# Proteome of cultured Giardia lamblia WBC6 trophozoites (1 to 500 of 1502)

Trophozoites of Giardia lamblia strain WBC6, the assemblage A clone whose genome was sequenced first, were grown axenically and anaerobically in modified TYI-S-33 medium with adult bovine serum and analysed whole by shotgun proteomics. Giardia coats its surface with one or a few variant-specific surface proteins (VSPs) drawn from a repertoire of several hundred genes and switches between them over generations (antigenic variation). Proteins were matched against combined assemblage A and B databases, so a protein shared by both assemblages may carry either kind of identifier.

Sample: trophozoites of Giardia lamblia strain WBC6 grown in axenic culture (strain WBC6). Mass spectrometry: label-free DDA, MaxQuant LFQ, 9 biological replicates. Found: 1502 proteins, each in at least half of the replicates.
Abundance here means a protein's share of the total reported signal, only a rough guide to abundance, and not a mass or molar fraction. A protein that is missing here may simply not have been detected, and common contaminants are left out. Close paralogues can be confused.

GL50803_112312: 35000 ppm; GL50803_4812: 34000 ppm; GL50803_112103: 28000 ppm; GSB_103676 (Tubulin alpha chain): 28000 ppm; GL50803_137716: 28000 ppm; GSB_10311 (ornithine carbamoyltransferase): 25000 ppm; GL50803_136021: 25000 ppm; GSB_6687 (Glyceraldehyde-3-phosphate dehydrogenase): 19000 ppm; GL50803_10311: 17000 ppm; GL50803_16453: 16000 ppm; GL50803_9909: 13000 ppm; GL50803_11654: 13000 ppm; GL50803_114609: 11000 ppm; GL50803_15409: 11000 ppm; GL50803_113797: 9300 ppm; GL50803_006430 (14-3-3 protein): 9100 ppm; fba (Fructose-bisphosphate aldolase): 9000 ppm; GSB_88765 (Heat shock protein 70): 8900 ppm; GSB_153064 (Gamma giardin protein): 8700 ppm; GSB_11118 (phosphopyruvate hydratase): 8500 ppm.
GL50803_27925: 8400 ppm; GL50803_93358: 8200 ppm; GL50803_14521: 8100 ppm; GSB_17570 (Protein Translation Elongation factor 2 (EF-2)): 7600 ppm; GL50803_21628: 7100 ppm; GL50803_12102: 7100 ppm; GL50803_14373: 6900 ppm; GL50803_17121: 6600 ppm; GL50803_9779: 5900 ppm; GSB_17063 (Pyruvate dehydrogenase (Ferredoxin/flavodoxin-dependent)): 5600 ppm; GL50803_33769: 5600 ppm; GL50803_17547: 5400 ppm; GL50803_98054: 5100 ppm; GSB_93358 (Alcohol dehydrogenase / Acetaldehyde dehydrogenase): 5100 ppm; GSB_17153 (Alpha-11 giardin fourth annexin domain-containing protein): 5000 ppm; GL50803_113677: 4900 ppm; GL50803_17153: 4900 ppm; GL50803_86511: 4900 ppm; GL50803_137618: 4800 ppm; GSB_13864 (Cytosolic heat shock protein 90): 4700 ppm.
GL50803_11118: 4600 ppm; GL50803_17163: 4500 ppm; GL50803_9861: 4500 ppm; GL50803_8826: 4400 ppm; GL50803_14285: 4200 ppm; GL50803_17327: 4200 ppm; GL50803_17063: 4200 ppm; GL50803_16745: 4100 ppm; GL50803_3910: 4100 ppm; GL50803_14859: 3800 ppm; GL50803_17060: 3700 ppm; GL50803_103373: 3700 ppm; GL50803_86676: 3700 ppm; GSB_21942 (glutamate dehydrogenase (NADP(+))): 3500 ppm; GL50803_90872: 3500 ppm; GSB_16525 (LSU ribosomal protein L3P): 3400 ppm; GSB_152473 (Alpha-7.2 giardin): 3400 ppm; GL50803_13747: 3300 ppm; GL50803_9413: 3200 ppm; GL50803_15832: 3200 ppm.
GL50803_16867: 3100 ppm; GL50803_17244: 3100 ppm; GSB_17090 (Putative SAM domain protein): 3000 ppm; GL50803_16125: 2900 ppm; GL50803_17395: 2800 ppm; GL50803_3331: 2800 ppm; GL50803_21942: 2700 ppm; GSB_41212 (Chromosome segregation protein SMC): 2700 ppm; GL50803_10255: 2600 ppm; GL50803_15520: 2600 ppm; GSB_8064 (Thiol disulfide oxidoreductase, DsbA family protein): 2600 ppm; GSB_5810 (Pyridoxamine 5'-phosphate oxidase N-terminal domain-containing protein): 2600 ppm; GSB_11247 (LSU ribosomal protein L13P): 2500 ppm; GL50803_17551: 2500 ppm; GL50803_12139: 2500 ppm; GSB_14827 (SSU ribosomal protein S17P): 2500 ppm; GSB_17249 (Viral A-type inclusion protein repeat protein): 2500 ppm; GSB_4410 (Assemblin/beta giardin family protein): 2500 ppm; GL50803_95162: 2400 ppm; GL50803_16265 (Small ribosomal subunit protein eS1): 2400 ppm.
GL50803_15411: 2300 ppm; GL50803_10429: 2300 ppm; GL50803_7195: 2300 ppm; GL50803_16387 (60S ribosomal protein L18a): 2300 ppm; GL50803_19436: 2300 ppm; GSB_9704 (Transketolase): 2300 ppm; GSB_16343 (Chromosome segregation protein SMC): 2200 ppm; GSB_8118 (Small ribosomal subunit protein uS5): 2200 ppm; GL50803_7796: 2200 ppm; GL50803_41212: 2200 ppm; GSB_13561 (Elongation factor 1 beta, guanine nucleotide exchange domain protein): 2200 ppm; GSB_15411 (Serine/threonine protein kinase): 2100 ppm; GL50803_9030: 2100 ppm; GSB_13608 (Acetyl-CoA synthetase): 2100 ppm; GL50803_11301: 2100 ppm; GSB_9848: 2000 ppm; GL50803_137613: 2000 ppm; GL50803_10167: 2000 ppm; GL50803_15869: 2000 ppm; GL50803_6687: 2000 ppm.
GL50803_3593: 2000 ppm; GL50803_9183: 2000 ppm; GL50803_13561: 2000 ppm; GL50803_88765: 2000 ppm; GL50803_16086: 2000 ppm; GL50803_17055: 1900 ppm; GL50803_17249: 1900 ppm; GSB_150655 (Histone H2B): 1900 ppm; GL50803_10919: 1900 ppm; GL50803_14614: 1900 ppm; GL50803_8001: 1900 ppm; GL50803_5942: 1900 ppm; GSB_13584 (Chromosome segregation protein SMC): 1900 ppm; GL50803_10521: 1900 ppm; GSB_155602: 1800 ppm; GSB_15046 (LSU ribosomal protein L24P): 1800 ppm; GSB_10428 (LSU ribosomal protein L10AE): 1800 ppm; GSB_7999 (40S ribosomal protein S3): 1800 ppm; GL50803_14019: 1800 ppm; GL50803_11359: 1800 ppm.
GL50803_16504: 1800 ppm; GL50803_17054: 1700 ppm; GL50803_27310: 1700 ppm; GL50803_7870: 1700 ppm; GL50803_114787: 1700 ppm; GL50803_11390: 1700 ppm; GSB_9030 (Protein 21.1): 1700 ppm; GL50803_14620: 1700 ppm; GSB_101278 (PPi-type phosphoenolpyruvate carboxykinase lobe 2 domain-containing protein): 1700 ppm; GL50803_10358: 1700 ppm; GSB_15427 (Uncharacterized protein): 1600 ppm; GL50803_7766 (Small ribosomal subunit protein uS2): 1600 ppm; GL50803_98056: 1600 ppm; GL50803_14622 (60S ribosomal protein L13): 1600 ppm; GL50803_103713: 1600 ppm; GL50803_1345: 1600 ppm; GSB_15551 (SSU ribosomal protein S18P): 1600 ppm; GL50803_94463: 1500 ppm; GL50803_16824: 1500 ppm; GL50803_6184: 1500 ppm.
GL50803_16310: 1500 ppm; GSB_7878 (SSU ribosomal protein S11P): 1500 ppm; GL50803_0016343 (Median body protein): 1500 ppm; GL50803_11950: 1500 ppm; GL50803_7260: 1500 ppm; GL50803_14049: 1500 ppm; GL50803_6226: 1500 ppm; GL50803_13608: 1400 ppm; GSB_14329 (40S ribosomal protein S7): 1400 ppm; GL50803_14938: 1400 ppm; GL50803_16431: 1400 ppm; GL50803_17568: 1400 ppm; GL50803_9704: 1300 ppm; GL50803_13475: 1300 ppm; GL50803_0016322 (Neurogenic locus notch homolog protein): 1300 ppm; GL50803_5947: 1300 ppm; GL50803_113553: 1300 ppm; GL50803_16588: 1300 ppm; GSB_14993 (Pyrophosphate--fructose 6-phosphate 1-phosphotransferase): 1300 ppm; GL50803_14551: 1300 ppm.
GL50803_4547: 1200 ppm; GL50803_101278: 1200 ppm; GL50803_5845: 1200 ppm; GL50803_17254: 1200 ppm; GSB_8822 (phosphoglycerate mutase (2,3-diphosphoglycerate-independent)): 1200 ppm; GL50803_6135: 1200 ppm; GL50803_8462: 1200 ppm; GL50803_116477: 1200 ppm; GSB_10091: 1200 ppm; GL50803_9719: 1200 ppm; GSB_4239 (Uncharacterized protein): 1200 ppm; GL50803_17570: 1200 ppm; GL50803_9515: 1200 ppm; GL50803_7439: 1100 ppm; GL50803_29487: 1100 ppm; GL50803_6171: 1100 ppm; GSB_7532 (H(+)-transporting two-sector ATPase): 1100 ppm; GL50803_16525: 1100 ppm; GL50803_15427: 1100 ppm; GL50803_4652: 1100 ppm.
GSB_151412 (Histone H2A): 1100 ppm; GL50803_6242: 1100 ppm; GL50803_12981: 1100 ppm; GL50803_5800: 1100 ppm; GL50803_9808: 1100 ppm; GSB_5883 (Chromosome Segregation Family protein): 1100 ppm; GL50803_14586: 1100 ppm; GL50803_7444: 1100 ppm; GL50803_16667: 1100 ppm; GL50803_33862: 1100 ppm; GL50803_36069: 1000 ppm; GL50803_17056: 1000 ppm; GL50803_101074: 1000 ppm; GSB_16652 (SSU ribosomal protein S15P): 1000 ppm; GL50803_16412: 1000 ppm; GL50803_5795: 1000 ppm; GL50803_6330: 1000 ppm; GL50803_12108: 990 ppm; GSB_5845 (40S ribosomal protein S8): 990 ppm; GL50803_8528: 990 ppm.
GL50803_102108: 990 ppm; GL50803_3206: 980 ppm; GL50803_9115: 970 ppm; GSB_17143 (Pyruvate kinase): 960 ppm; GL50803_10367: 950 ppm; GL50803_8726: 950 ppm; GSB_4547 (SSU ribosomal protein S4P): 950 ppm; GL50803_112846: 940 ppm; GSB_7110: 940 ppm; GL50803_10330: 930 ppm; GL50803_11683: 930 ppm; GSB_8462 (LSU ribosomal protein L27E): 930 ppm; GSB_17056 (LSU ribosomal protein L6P): 910 ppm; GL50803_8118: 910 ppm; GL50803_28477: 910 ppm; GSB_12150 (Alanine aminotransferase): 900 ppm; GL50803_6133 (Ribosomal protein L35): 890 ppm; GL50803_12216: 880 ppm; GSB_5333: 880 ppm; GL50803_23004: 880 ppm.
GL50803_12150: 880 ppm; GSB_151346 (Histone H3): 880 ppm; GSB_152750 (Uncharacterized protein): 870 ppm; GL50803_13864: 870 ppm; GL50803_10623: 870 ppm; GL50803_8407: 870 ppm; GSB_5593 (LSU ribosomal protein L5P): 870 ppm; GL50803_16532: 860 ppm; GSB_104685: 860 ppm; GSB_3331 (malate dehydrogenase): 860 ppm; GL50803_7532: 850 ppm; GL50803_17053: 850 ppm; GL50803_14670: 840 ppm; GL50803_32778: 840 ppm; GL50803_15048: 830 ppm; GL50803_14329: 820 ppm; GL50803_15499: 820 ppm; GL50803_6464: 820 ppm; GL50803_14321: 810 ppm; GL50803_6289: 790 ppm.
GL50803_15383: 790 ppm; GL50803_14171: 790 ppm; GL50803_7204: 780 ppm; GSB_3593 (Alcohol dehydrogenase (NADP(+))): 770 ppm; GL50803_15591: 770 ppm; GSB_95593 (non-specific serine/threonine protein kinase): 760 ppm; GL50803_113892: 750 ppm; GL50803_22850: 750 ppm; GL50803_7031: 750 ppm; GL50803_19003: 750 ppm; GSB_152891 (SSU ribosomal protein S19E): 750 ppm; GSB_15228 (SSU ribosomal protein S8P): 740 ppm; GL50803_15410: 740 ppm; GSB_22165 (mitogen-activated protein kinase kinase): 740 ppm; GSB_14699 (SSU ribosomal protein S12P): 730 ppm; GL50803_10822: 730 ppm; GSB_152366 (Axoneme-associated protein GASP-180): 730 ppm; GSB_17364 (40S ribosomal protein S26): 720 ppm; GL50803_16969: 720 ppm; GL50803_21423: 710 ppm.
GSB_5517 (LSU ribosomal protein L37AE): 710 ppm; GSB_5375 (non-specific serine/threonine protein kinase): 700 ppm; GL50803_16424: 700 ppm; GL50803_14993 (Pyrophosphate--fructose 6-phosphate 1-phosphotransferase): 690 ppm; GL50803_0015106 (Importin beta): 690 ppm; GSB_112103 (Arginine deiminase): 680 ppm; GL50803_16044 (Large ribosomal subunit protein eL22): 680 ppm; GL50803_8064: 670 ppm; GSB_16368 (LSU ribosomal protein L31E): 670 ppm; GL50803_115479: 670 ppm; GL50803_16653: 670 ppm; GL50803_16114: 660 ppm; GL50803_113450: 660 ppm; GL50803_15317: 650 ppm; GL50803_114777: 650 ppm; GSB_16588 (LSU ribosomal protein L12AE): 650 ppm; GL50803_93938: 650 ppm; GL50803_9810: 640 ppm; GL50803_11354: 630 ppm; GL50803_3570: 630 ppm.
GL50803_114776: 620 ppm; GL50803_88960: 620 ppm; GL50803_16124: 610 ppm; GL50803_5435: 610 ppm; GL50803_104250: 610 ppm; GL50803_8805: 610 ppm; GL50803_17411: 610 ppm; GL50803_10524: 600 ppm; GSB_8917 (Clathrin associated adaptor complex, mu2 subunit, C-terminal domain protein): 600 ppm; GL50803_11397: 600 ppm; GL50803_16717: 600 ppm; GL50803_3643: 600 ppm; GL50803_9827: 590 ppm; GL50803_15127: 590 ppm; GL50803_4197: 580 ppm; GL50803_7244: 580 ppm; GSB_15260 (SSU ribosomal protein S15): 580 ppm; GL50803_10870: 580 ppm; GSB_151420 (Uncharacterized protein): 580 ppm; GL50803_11992: 570 ppm.
GL50803_15097: 570 ppm; GL50803_22855: 570 ppm; GL50803_6022: 570 ppm; GL50803_113622: 560 ppm; GL50803_101501: 560 ppm; GSB_16779 (Cathepsin B-like cysteine proteinase): 560 ppm; GSB_3643 (peptidylprolyl isomerase): 560 ppm; GSB_9827: 550 ppm; GL50803_23833: 540 ppm; GL50803_17337: 540 ppm; GL50803_15297: 530 ppm; GSB_1695 (Small GTPase, Rab subfamily protein): 530 ppm; GSB_14091 (LSU ribosomal protein L14E): 520 ppm; GL50803_102813: 520 ppm; GSB_28379 (ABC-type multidrug/protein/lipid transport system, ATPase component): 520 ppm; GL50803_15567: 510 ppm; GL50803_10885: 510 ppm; GL50803_7999: 510 ppm; GL50803_480: 510 ppm; GSB_7789 (ADP-ribosylation factor): 500 ppm.
GSB_41512 (DM10 domain-containing protein): 500 ppm; GL50803_15214: 500 ppm; GL50803_16844: 500 ppm; GL50803_21444: 490 ppm; GL50803_24537: 490 ppm; GSB_13268 (40S ribosomal protein S25): 490 ppm; GL50803_15251: 480 ppm; GSB_151087 (Ankyrin repeat protein): 480 ppm; GSB_97219 (rRNA 2'-O-methyltransferase fibrillarin): 480 ppm; GSB_16802: 480 ppm; GL50803_16766: 480 ppm; GL50803_3861: 470 ppm; GL50803_10450: 470 ppm; GL50803_5810: 470 ppm; GL50803_13500: 460 ppm; GL50803_23017: 460 ppm; GL50803_16235: 460 ppm; GSB_16653 (Putative FYVE zinc finger protein): 460 ppm; GL50803_10808: 460 ppm; GL50803_11164: 450 ppm.
GL50803_21505: 450 ppm; GSB_5188 (Ankyrin repeat protein): 450 ppm; GSB_17482 (T-complex protein 1 subunit delta): 450 ppm; GL50803_24842: 440 ppm; GL50803_24321: 440 ppm; GL50803_39483 (Ribosomal protein S29A): 440 ppm; GL50803_86468: 430 ppm; GL50803_17332: 420 ppm; GL50803_17585: 420 ppm; GSB_16202 (Axoneme central apparatus protein): 420 ppm; GL50803_2101: 410 ppm; GSB_17337 (LSU ribosomal protein L12AE): 410 ppm; GL50803_8822: 410 ppm; GL50803_101534: 410 ppm; GL50803_10570: 400 ppm; GSB_13272 (Nucleoside hydrolase): 400 ppm; GSB_16263 (Sjogrens syndrome nuclear autoantigen 1-like protein): 400 ppm; GL50803_13272: 400 ppm; GL50803_9355: 400 ppm; GL50803_3042: 390 ppm.
GL50803_15983: 390 ppm; GL50803_13584: 380 ppm; GL50803_91056: 380 ppm; GL50803_103709: 370 ppm; GL50803_5883: 370 ppm; GL50803_137612: 370 ppm; GL50803_5188: 370 ppm; GL50803_6752: 370 ppm; GL50803_2107: 370 ppm; GL50803_16298: 370 ppm; GL50803_24880: 370 ppm; GSB_6022 (SSU ribosomal protein S10P): 360 ppm; GL50803_10370: 360 ppm; GL50803_7268: 360 ppm; GL50803_7082: 360 ppm; GL50803_96670: 350 ppm; GL50803_10882: 350 ppm; GL50803_8217: 350 ppm; GL50803_17150: 350 ppm; GSB_6171 (Uncharacterized protein): 350 ppm.
plk (Serine/threonine-protein kinase PLK): 350 ppm; GL50803_17468: 350 ppm; GL50803_7287: 350 ppm; GSB_150421 (Uncharacterized protein): 350 ppm; GL50803_16353: 350 ppm; GL50803_14091: 350 ppm; GL50803_17195: 340 ppm; GL50803_13350: 340 ppm; GL50803_6633: 340 ppm; GL50803_17563: 340 ppm; GL50803_102101: 340 ppm; GL50803_9062: 340 ppm; GL50803_8245: 330 ppm; GL50803_95192: 330 ppm; GL50803_8044: 330 ppm; GL50803_6283: 330 ppm; GL50803_11380: 330 ppm; GSB_2101 (Cytidine deaminase): 320 ppm; GSB_17265 (Dynein gamma chain, flagellar outer arm): 320 ppm; GSB_8682 (glucose-6-phosphate dehydrogenase (NADP(+))): 320 ppm.
GL50803_9088: 320 ppm; GL50803_10196: 320 ppm; GL50803_8692: 320 ppm; GL50803_7878: 320 ppm; GL50803_16376: 320 ppm; GL50803_16716: 320 ppm; GL50803_32658: 320 ppm; GSB_153135 (Desulfoferredoxin): 310 ppm; GL50803_12091: 310 ppm; GL50803_40817: 310 ppm; GL50803_7588: 310 ppm; GL50803_114815: 310 ppm; GSB_17053 (Ankyrin repeat protein): 310 ppm; GSB_10570 (peptidylprolyl isomerase): 310 ppm; GL50803_4606: 310 ppm; GL50803_14679: 310 ppm; GL50803_17400: 310 ppm; GL50803_9780: 310 ppm; GSB_15953 (Serine/threonine-protein kinase NEK): 310 ppm; GL50803_6563: 310 ppm.
GL50803_11540: 300 ppm; GL50803_91919: 300 ppm; GL50803_16363: 300 ppm; GSB_14285 (NADP-dependent malic enzyme): 300 ppm; GL50803_5649: 300 ppm; GSB_7569 (Small GTPase, Sar1 family): 300 ppm; GSB_10885 (4-alpha-glucanotransferase / Amylo-alpha-1,6-glucosidase): 300 ppm; GL50803_86681: 300 ppm; GSB_6752 (Rhodanese family protein): 300 ppm; GL50803_29327: 300 ppm; GL50803_13603: 300 ppm; GL50803_15398: 300 ppm; GL50803_10780 (Ribosomal protein S27): 300 ppm; GL50803_1649: 300 ppm; GL50803_104173: 290 ppm; GL50803_100864: 290 ppm; GSB_24537 (Uncharacterized protein): 290 ppm; GL50803_4349: 290 ppm; GL50803_10231: 290 ppm; GSB_10231 (Putative TCP-1/cpn60 chaperonin family protein): 290 ppm.
GL50803_17143: 290 ppm; GSB_17585 (Ankyrin repeat protein): 290 ppm; GSB_11354 (Uncharacterized protein): 290 ppm; GL50803_5346: 280 ppm; GL50803_32999: 280 ppm; GL50803_7843: 280 ppm; GL50803_3822: 280 ppm; GL50803_8174: 280 ppm; GL50803_9825: 280 ppm; GL50803_17482: 280 ppm; GL50803_8360: 280 ppm; GL50803_9720: 270 ppm; GL50803_16549: 270 ppm; GL50803_5812: 270 ppm; GSB_15252 (Ubiquitin-conjugating enzyme E2): 270 ppm; GSB_16532 (Ankyrin repeat protein): 270 ppm; GL50803_28234: 270 ppm; GL50803_14742: 270 ppm; GL50803_8687: 270 ppm; GL50803_9348: 270 ppm.
GSB_151373: 270 ppm; GSB_21943 (Uncharacterized protein): 270 ppm; GL50803_17231: 270 ppm; GL50803_6724: 270 ppm; GSB_16648 (CCDC81 HU domain-containing protein): 260 ppm; GL50803_2980: 260 ppm; GL50803_17304: 260 ppm; GL50803_15148: 260 ppm; GSB_17565 (RuvB-like helicase): 260 ppm; GSB_11342 (Uncharacterized protein): 250 ppm; GL50803_12885: 250 ppm; GL50803_14895: 250 ppm; GL50803_14469: 250 ppm; GL50803_22677: 250 ppm; GL50803_16779: 250 ppm; GL50803_92760: 250 ppm; GL50803_137703: 250 ppm; GL50803_17460: 250 ppm; GL50803_35341: 250 ppm; GL50803_15054: 250 ppm.
GL50803_16648: 240 ppm; GL50803_4852: 240 ppm; GL50803_17432: 240 ppm; GL50803_11186: 240 ppm; GL50803_112681: 240 ppm; GL50803_5604: 240 ppm; GL50803_11486: 240 ppm; GL50803_16160: 230 ppm; GL50803_16935: 230 ppm; GL50803_113987: 230 ppm; GL50803_92498: 230 ppm; GL50803_9508: 220 ppm; GL50803_15215: 220 ppm; GL50803_7962: 220 ppm; GSB_8496 (Small GTPase, Rho subfamily protein): 220 ppm; GL50803_8621: 220 ppm; GL50803_115159: 220 ppm; GSB_5010 (Serine/threonine-protein phosphatase): 220 ppm; GL50803_9803: 220 ppm; GL50803_21118: 220 ppm.

Named proteins near the top of the list are cytoskeletal and energy-metabolism proteins typical of this anaerobe: alpha-tubulin, gamma giardin and alpha-11 giardin, glyceraldehyde-3-phosphate dehydrogenase, fructose-bisphosphate aldolase, enolase and pyruvate-ferredoxin oxidoreductase. Ornithine carbamoyltransferase, part of the arginine dihydrolase pathway that Giardia uses to make ATP, ranks near the top. Many entries carry only a gene identifier; GL50803_113797 is the variant-specific surface protein TSA417, one of the strain's dominant surface antigens. The nine replicates are three cultures, each injected three times, not nine independent samples.